PLA2G4A – Phospholipase A2 in Gallus gallus

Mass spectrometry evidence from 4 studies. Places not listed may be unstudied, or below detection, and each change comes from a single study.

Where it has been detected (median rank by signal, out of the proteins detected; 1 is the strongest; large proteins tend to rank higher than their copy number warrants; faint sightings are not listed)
* bursa of Fabricius (Gallus gallus with Reticuloendotheliosis virus) [#1500 of 5600 (1 study)]
* embryonic fibroblasts [#1300 of 2300 (1 study)]
* chondrogenic micromass culture [#3200 of 5900 (1 study)]

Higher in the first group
* day 15 vs day 1 of chondrogenic culture [chondrogenic micromass cultures from chicken embryonic limb bud chondroprogenitor cells]: 3.2× (n=3)
* day 6 vs day 1 of chondrogenic culture [chondrogenic micromass cultures from chicken embryonic limb bud chondroprogenitor cells]: 1.9× (n=3)

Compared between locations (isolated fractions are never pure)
* migrasomes (collagen) vs cell body [Gallus gallus embryo cells]: 1.4× higher (n=3)